Protein content of the mouse thoracic aorta in transgene-negative control mice fed D-alanine (1 to 285 of 856)

Thoracic aortas were taken from Cre-positive, transgene-negative littermate mice that drank D-alanine for three months. These animals are controls for a line that expresses yeast D-amino acid oxidase in endothelium, an enzyme that makes hydrogen peroxide when given D-amino acids. The controls lack the enzyme, so D-alanine should not raise vascular oxidant production in them. Whole aortic tissue was digested and proteins were quantified by label-free spectral counting.

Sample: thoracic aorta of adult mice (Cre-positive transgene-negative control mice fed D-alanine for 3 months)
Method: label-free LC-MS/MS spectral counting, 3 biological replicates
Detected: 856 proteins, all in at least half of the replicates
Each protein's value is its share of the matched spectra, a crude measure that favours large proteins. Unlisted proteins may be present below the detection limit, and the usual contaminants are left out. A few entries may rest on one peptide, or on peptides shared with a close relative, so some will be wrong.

Symbol	Abundance (%)	Found in
Myh11	5	3/3
Actb	3.9	3/3
Vim	3	3/3
Flna	2.2	3/3
Hbb-b1	2	3/3
Acta2	1.4	3/3
Vcl	1.3	3/3
Tagln	1.1	3/3
Ahnak	0.97	3/3
Hba	0.96	3/3
Cnn1	0.89	3/3
Aco2	0.87	3/3
H2bc7	0.87	3/3
Acaa2	0.86	3/3
Atp5f1b	0.82	3/3
Tln1	0.81	3/3
Lmna	0.75	3/3
Tpm3	0.66	3/3
Cald1	0.63	3/3
Gstm1	0.62	3/3
Hba-a1	0.6	3/3
Col6a3	0.58	3/3
Hadha	0.56	3/3
H4c1	0.55	3/3
Tagln2	0.55	3/3
Actn1	0.52	3/3
Tubb4b	0.49	3/3
Hadhb	0.46	2/3
Alb	0.43	3/3
Cavin1	0.43	3/3
Tpm2	0.42	3/3
Gapdh	0.42	3/3
Tpm1	0.41	3/3
Fh	0.41	3/3
Ehd2	0.4	3/3
Hbb-bs	0.4	3/3
Cs	0.38	3/3
Hspg2	0.38	3/3
Eef1a1	0.38	3/3
Acadl	0.38	3/3
Etfa	0.38	3/3
Hspd1	0.37	3/3
Fn1	0.37	3/3
Tagln3	0.37	3/3
Lum	0.37	3/3
Fabp4	0.37	3/3
Lpp	0.36	3/3
Fasn	0.36	2/3
Fbln5	0.36	3/3
Hadh	0.36	2/3
Eno1	0.35	3/3
Tuba1b	0.35	3/3
Msn	0.34	3/3
Myh10	0.34	3/3
Atp5f1a	0.34	3/3
Gsn	0.33	3/3
Acadvl	0.33	3/3
Anxa2	0.32	3/3
Hspa9	0.32	3/3
Aldh2	0.32	3/3
Myh9	0.32	3/3
Acat1	0.32	3/3
Ca2	0.32	3/3
Ogn	0.31	3/3
Hspa5	0.31	3/3
Sptan1	0.31	3/3
Actn4	0.31	3/3
Tns1	0.31	3/3
H2ac4	0.31	3/3
Myl6	0.3	3/3
Gpd2	0.29	2/3
Ucp1	0.29	2/3
Pdhb	0.29	3/3
Pkm	0.29	3/3
Smtn	0.29	3/3
Ogdh	0.28	3/3
Anxa6	0.27	3/3
Aldoa	0.27	3/3
Dpysl2	0.27	3/3
Pc	0.27	3/3
Hspa8	0.27	3/3
Acadm	0.27	3/3
Mdh2	0.27	3/3
Uqcrc2	0.26	3/3
Uqcrc1	0.25	3/3
Hnrnpa2b1	0.24	3/3
Tkt	0.24	3/3
Cltc	0.24	3/3
Aldh6a1	0.24	3/3
Zyx	0.23	3/3
Ptgis	0.23	3/3
Etfb	0.23	3/3
Serpina1a	0.23	3/3
Mylk	0.22	3/3
Prelp	0.22	3/3
Vdac1	0.21	3/3
Sdha	0.21	3/3
Hsp90aa1	0.21	3/3
Hsp90b1	0.2	3/3
Ca3	0.2	3/3
Pdia3	0.2	3/3
Myl3	0.19	3/3
Acsl1	0.19	3/3
Svs6	0.19	3/3
Pgm5	0.19	3/3
Anxa5	0.19	3/3
Cyc1	0.19	3/3
P4hb	0.19	3/3
Sucla2	0.18	3/3
Ckm	0.18	3/3
Glud1	0.18	3/3
Hspa2	0.18	3/3
Cav1	0.18	3/3
Immt	0.18	3/3
Mtco2	0.18	3/3
Dld	0.18	3/3
Tpi1	0.18	3/3
Idh3b	0.17	3/3
Aoc3	0.17	3/3
Dstn	0.17	3/3
Cox4i1	0.17	3/3
Wdr1	0.17	3/3
Calr	0.17	3/3
Ckb	0.17	3/3
Idh3a	0.17	3/3
Eci1	0.17	3/3
Ppia	0.16	3/3
Col18a1	0.16	3/3
Dpysl3	0.16	3/3
Sod3	0.16	3/3
Cnn3	0.15	3/3
Ces1d	0.15	2/3
Hspb1	0.15	3/3
Gstp1	0.15	3/3
Aspn	0.15	3/3
Pzp	0.15	3/3
Myo1c	0.15	3/3
Serpina3k	0.15	3/3
Sptbn1	0.15	3/3
Pgk1	0.15	3/3
Fblim1	0.14	3/3
Ywhaz	0.14	3/3
Col1a1	0.14	3/3
Idh3g	0.14	2/3
Ndufs1	0.14	2/3
Cspg4	0.14	3/3
H1-2	0.14	3/3
Gpi	0.13	3/3
Plin1	0.13	2/3
Cox5a	0.13	2/3
Flnb	0.13	3/3
Decr1	0.13	3/3
Tf	0.13	3/3
Prph	0.13	3/3
Tmsb4x	0.13	3/3
Plec	0.13	3/3
Prdx2	0.13	3/3
Mug1	0.13	3/3
Mdh1	0.13	3/3
Fmo2	0.13	3/3
Anxa1	0.13	3/3
Hsp90ab1	0.12	3/3
Tubb5	0.12	3/3
Echs1	0.12	3/3
Cpt2	0.12	2/3
Pdha1	0.12	3/3
Cap1	0.12	3/3
Cycs	0.12	3/3
Arhgdia	0.12	3/3
Plin4	0.12	3/3
Lmnb1	0.12	3/3
C3	0.12	3/3
Oxct1	0.11	3/3
Dlst	0.11	3/3
Dlat	0.11	2/3
Pcca	0.11	2/3
Cavin2	0.11	3/3
Mccc1	0.11	2/3
Acads	0.11	3/3
Pdlim7	0.11	3/3
Crat	0.11	2/3
Serpinh1	0.11	3/3
Idh2	0.11	3/3
Cbr2	0.11	3/3
Pdlim1	0.11	3/3
Apoa1	0.11	3/3
Ezr	0.11	3/3
Myl12b	0.11	3/3
Csrp1	0.1	3/3
Pdlim3	0.1	3/3
Synpo2	0.1	3/3
Tnxb	0.1	3/3
Fermt2	0.1	3/3
Pfn1	0.1	3/3
Bcam	0.1	3/3
Ywhab	0.1	3/3
Pccb	0.1	3/3
Prdx1	0.1	3/3
Uba1	0.1	3/3
Dmd	0.098	3/3
H3-5	0.097	3/3
Dcn	0.097	3/3
Calm1	0.096	3/3
Ybx1	0.096	3/3
Map1b	0.095	3/3
Des	0.093	3/3
Phb2	0.093	3/3
H1-0	0.092	3/3
Rplp2	0.092	3/3
Nme1	0.092	3/3
Serpinc1	0.09	3/3
Fgb	0.09	3/3
Ces1c	0.09	3/3
Vcp	0.089	3/3
Bgn	0.089	3/3
Idh1	0.089	3/3
Hsd17b10	0.088	3/3
Ubb	0.088	3/3
Pdlim5	0.088	3/3
Ndufa4	0.088	3/3
Mb	0.087	2/3
Etfdh	0.087	2/3
Acly	0.087	2/3
Slmap	0.087	3/3
Vdac2	0.087	3/3
Suclg1	0.086	2/3
Cat	0.084	3/3
Lmod1	0.084	3/3
Ca1	0.083	3/3
Col6a1	0.083	3/3
Ndufa10	0.083	2/3
Letm1	0.083	2/3
Ech1	0.083	3/3
Csrp2	0.083	3/3
Cox5b	0.082	2/3
Ndufs2	0.082	2/3
Ahnak2	0.082	3/3
Tgm2	0.081	3/3
Sptb	0.079	3/3
Spta1	0.079	3/3
Rras	0.079	3/3
H2ac20	0.079	3/3
Uqcrfs1	0.078	2/3
Tufm	0.078	2/3
Pdia6	0.078	3/3
Gpd1	0.078	2/3
Fgg	0.078	3/3
Epb41l2	0.078	3/3
Rsu1	0.077	3/3
Ppp1r12a	0.077	3/3
Uqcrb	0.075	3/3
Ilk	0.075	3/3
Ltbp4	0.075	3/3
Col15a1	0.075	3/3
Cfl1	0.074	3/3
Lamb2	0.074	3/3
Eprs1	0.074	3/3
Hspa1b	0.074	3/3
Tubb1	0.074	3/3
Hibadh	0.074	2/3
Itgb1	0.074	3/3
Macroh2a1	0.073	3/3
Cyb5a	0.073	3/3
Slc25a4	0.073	3/3
Eno3	0.073	2/3
Col1a2	0.073	3/3
Pecam1	0.072	3/3
Canx	0.072	3/3
Ckap4	0.072	3/3
Mtch2	0.07	3/3
Slc4a1	0.07	3/3
Ndufs3	0.07	2/3
Mccc2	0.07	2/3
Map4	0.07	3/3
Ywhah	0.069	3/3
Tpm4	0.069	3/3
Tmpo	0.068	3/3
Ptbp1	0.068	3/3
Ldb3	0.068	3/3
Eef2	0.068	3/3
Ttr	0.068	3/3
Tpm3-rs7	0.067	3/3
Rps3	0.067	3/3
Slc25a3	0.067	3/3
Ivd	0.066	3/3

Contractile smooth-muscle proteins dominate the top of the list, including smooth-muscle myosin Myh11, aortic actin Acta2, transgelin, calponin and caldesmon, together with cytoskeletal and adhesion proteins such as vimentin, filamin-A, vinculin and talin. Hemoglobin chains and albumin come from blood retained in the vessel. Fabp4 and fatty acid synthase point to some perivascular adipose tissue left on the vessel.